## SPAC17G8.06c, Dihydroxy-acid dehydratase, mitochondrial, Schizosaccharomyces pombe

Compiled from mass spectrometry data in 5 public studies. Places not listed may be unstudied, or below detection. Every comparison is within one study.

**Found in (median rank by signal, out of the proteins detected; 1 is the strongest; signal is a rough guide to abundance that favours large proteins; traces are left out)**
- cultured cells; no. 180 of 1800 (4 studies, 110 to 200)

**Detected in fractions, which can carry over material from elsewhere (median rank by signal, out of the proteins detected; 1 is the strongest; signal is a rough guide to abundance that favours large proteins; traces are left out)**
- cultured cells, culture medium; no. 590 of 2800 (1 study)

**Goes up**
- phosphate starvation for 12 h vs phosphate-replete medium, in culture medium of Schizosaccharomyces pombe cells grown in defined synthetic medium for 12 h: 2.4-fold (n=3)